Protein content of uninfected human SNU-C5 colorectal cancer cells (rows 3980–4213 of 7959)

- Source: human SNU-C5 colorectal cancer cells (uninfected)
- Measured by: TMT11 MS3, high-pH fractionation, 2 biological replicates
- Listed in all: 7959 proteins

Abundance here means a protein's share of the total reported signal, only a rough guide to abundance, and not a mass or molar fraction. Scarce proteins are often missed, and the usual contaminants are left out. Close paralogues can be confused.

3980. ERAP1 — 43 ppm
3981. SLC25A15 — 43 ppm
3982. GCA — 43 ppm
3983. HDDC2 — 43 ppm
3984. ATP2C1 — 43 ppm
3985. POLR3D — 43 ppm
3986. PTCD1 — 43 ppm
3987. GALNT12 — 43 ppm
3988. SHCBP1 — 43 ppm
3989. CDH1 — 43 ppm
3990. NCS1 — 43 ppm
3991. STX8 — 43 ppm
3992. XPO6 — 43 ppm
3993. HJURP — 43 ppm
3994. FAM111A — 42 ppm
3995. EXPH5 — 42 ppm
3996. C7orf25 — 42 ppm
3997. GATC — 42 ppm
3998. ELMO2 — 42 ppm
3999. STAP2 — 42 ppm
4000. ACOT13 — 42 ppm
4001. ZNF574 — 42 ppm
4002. CARNMT1 — 42 ppm
4003. CMTM6 — 42 ppm
4004. CCDC85C — 42 ppm
4005. GALNT1 — 42 ppm
4006. MAPRE2 — 42 ppm
4007. INTS12 — 42 ppm
4008. SELENOF — 42 ppm
4009. PTTG1IP — 42 ppm
4010. LMAN2L — 42 ppm
4011. PIK3R1 — 42 ppm
4012. PRXL2A — 42 ppm
4013. FTSJ1 — 42 ppm
4014. CASP2 — 42 ppm
4015. MT-ATP8 — 42 ppm
4016. TTI2 — 42 ppm
4017. IFT74 — 42 ppm
4018. PRMT9 — 42 ppm
4019. COX15 — 42 ppm
4020. GTF2H4 — 42 ppm
4021. SLC44A1 — 42 ppm
4022. OPLAH — 42 ppm
4023. ESCO2 — 42 ppm
4024. NAA20 — 42 ppm
4025. CXADR — 42 ppm
4026. NDUFA8 — 42 ppm
4027. MRI1 — 42 ppm
4028. CDK2 — 42 ppm
4029. WDR6 — 42 ppm
4030. FNDC3B — 42 ppm
4031. LZTR1 — 42 ppm
4032. GSTCD — 42 ppm
4033. CD47 — 41 ppm
4034. BRD1 — 41 ppm
4035. BRCC3 — 41 ppm
4036. PTGR2 — 41 ppm
4037. STIM2 — 41 ppm
4038. L3MBTL2 — 41 ppm
4039. PAPOLG — 41 ppm
4040. WDR55 — 41 ppm
4041. RBM15B — 41 ppm
4042. MACC1 — 41 ppm
4043. NSL1 — 41 ppm
4044. SLC38A10 — 41 ppm
4045. NRAS — 41 ppm
4046. GSKIP — 41 ppm
4047. UNG — 41 ppm
4048. SCO1 — 41 ppm
4049. BOD1 — 41 ppm
4050. PLP2 — 41 ppm
4051. TPRN — 41 ppm
4052. TOLLIP — 41 ppm
4053. CHCHD4 — 41 ppm
4054. SELENOO — 41 ppm
4055. ZMYM3 — 41 ppm
4056. TRMU — 41 ppm
4057. ARID4B — 41 ppm
4058. ASPM — 41 ppm
4059. TEFM — 41 ppm
4060. NDUFB8 — 41 ppm
4061. SMAP2 — 41 ppm
4062. NDE1 — 41 ppm
4063. PUS7L — 40 ppm
4064. TP53RK — 40 ppm
4065. TAB2 — 40 ppm
4066. ABHD12 — 40 ppm
4067. FAM98C — 40 ppm
4068. NXT1 — 40 ppm
4069. SURF2 — 40 ppm
4070. KIF18A — 40 ppm
4071. TRIAP1 — 40 ppm
4072. NTSR1 — 40 ppm
4073. GPAA1 — 40 ppm
4074. IMP3 — 40 ppm
4075. ATP11B — 40 ppm
4076. PYROXD1 — 40 ppm
4077. COQ9 — 40 ppm
4078. PEX3 — 40 ppm
4079. WDR4 — 40 ppm
4080. MARCKS — 40 ppm
4081. NEPRO — 40 ppm
4082. MMAB — 40 ppm
4083. ARMC1 — 40 ppm
4084. RBL1 — 40 ppm
4085. YES1 — 40 ppm
4086. TIMP2 — 40 ppm
4087. SNRPG — 40 ppm
4088. PVR — 40 ppm
4089. UGGT2 — 40 ppm
4090. NME7 — 40 ppm
4091. CHD3 — 40 ppm
4092. TSC22D1 — 40 ppm
4093. DDX28 — 40 ppm
4094. YEATS4 — 40 ppm
4095. MSRA — 40 ppm
4096. PRCP — 40 ppm
4097. DHX32 — 40 ppm
4098. TMEM63B — 40 ppm
4099. ISG15 — 40 ppm
4100. PISD — 40 ppm
4101. STK10 — 40 ppm
4102. DNAJB14 — 40 ppm
4103. SLC39A14 — 40 ppm
4104. RCC1L — 40 ppm
4105. DNA2 — 40 ppm
4106. SAV1 — 40 ppm
4107. RPRD1A — 40 ppm
4108. TMEM30A — 40 ppm
4109. MON2 — 39 ppm
4110. EIF4EBP1 — 39 ppm
4111. ETNK1 — 39 ppm
4112. AGRN — 39 ppm
4113. ARPC5L — 39 ppm
4114. OSBPL2 — 39 ppm
4115. URM1 — 39 ppm
4116. RECQL5 — 39 ppm
4117. AGO1 — 39 ppm
4118. CBX8 — 39 ppm
4119. MFF — 39 ppm
4120. SPOUT1 — 39 ppm
4121. AREG — 39 ppm
4122. VTI1B — 39 ppm
4123. THYN1 — 39 ppm
4124. PMVK — 39 ppm
4125. NRDE2 — 39 ppm
4126. WRAP53 — 39 ppm
4127. LAMC1 — 39 ppm
4128. GTF2A1 — 39 ppm
4129. FBXO30 — 39 ppm
4130. HAUS7 — 39 ppm
4131. FAM177A1 — 39 ppm
4132. TMEM237 — 39 ppm
4133. PTRH1 — 39 ppm
4134. LIG4 — 39 ppm
4135. ERGIC1 — 39 ppm
4136. COX17 — 39 ppm
4137. DAG1 — 39 ppm
4138. MAEA — 39 ppm
4139. ASF1B — 39 ppm
4140. LYRM7 — 39 ppm
4141. LRRC8A — 39 ppm
4142. PARP12 — 39 ppm
4143. FPGT — 39 ppm
4144. REPIN1 — 39 ppm
4145. CD55 — 39 ppm
4146. NABP2 — 39 ppm
4147. NAGA — 39 ppm
4148. KNL1 — 39 ppm
4149. NAA30 — 39 ppm
4150. TNFAIP8 — 38 ppm
4151. RMND5A — 38 ppm
4152. PIP4K2A — 38 ppm
4153. PYCR3 — 38 ppm
4154. RUFY2 — 38 ppm
4155. ANKMY2 — 38 ppm
4156. HUS1 — 38 ppm
4157. RBM42 — 38 ppm
4158. SETDB1 — 38 ppm
4159. CIB1 — 38 ppm
4160. NBAS — 38 ppm
4161. RIGI — 38 ppm
4162. EREG — 38 ppm
4163. SDCBP2 — 38 ppm
4164. SMIM12 — 38 ppm
4165. UBE2J1 — 38 ppm
4166. CARS2 — 38 ppm
4167. METTL1 — 38 ppm
4168. CHMP6 — 38 ppm
4169. TPRKB — 38 ppm
4170. ARHGEF5 — 38 ppm
4171. NAB1 — 38 ppm
4172. NDUFB1 — 38 ppm
4173. BLOC1S1 — 38 ppm
4174. TAF7 — 38 ppm
4175. COMMD8 — 38 ppm
4176. CENPK — 38 ppm
4177. TANC1 — 38 ppm
4178. MED28 — 38 ppm
4179. EHMT2 — 38 ppm
4180. AARS2 — 38 ppm
4181. LENG8 — 38 ppm
4182. SETD7 — 38 ppm
4183. RPA2 — 38 ppm
4184. SHPK — 38 ppm
4185. GOLGA7 — 38 ppm
4186. CHDH — 38 ppm
4187. MOCOS — 38 ppm
4188. PIGU — 38 ppm
4189. EXOC6B — 38 ppm
4190. SCAMP4 — 38 ppm
4191. ZDHHC5 — 38 ppm
4192. NDUFAF3 — 38 ppm
4193. SENP6 — 38 ppm
4194. PNPO — 38 ppm
4195. PCIF1 — 38 ppm
4196. TMEM38B — 38 ppm
4197. CDKAL1 — 38 ppm
4198. MEMO1 — 38 ppm
4199. LAMP2 — 38 ppm
4200. H3Y2 — 37 ppm
4201. LIMK2 — 37 ppm
4202. MRPL10 — 37 ppm
4203. STBD1 — 37 ppm
4204. SAP30 — 37 ppm
4205. DNAJC1 — 37 ppm
4206. NDUFB9 — 37 ppm
4207. EMC10 — 37 ppm
4208. THAP12 — 37 ppm
4209. VPS52 — 37 ppm
4210. MIDEAS — 37 ppm
4211. PLEKHA6 — 37 ppm
4212. VRK2 — 37 ppm
4213. SLC2A3 — 37 ppm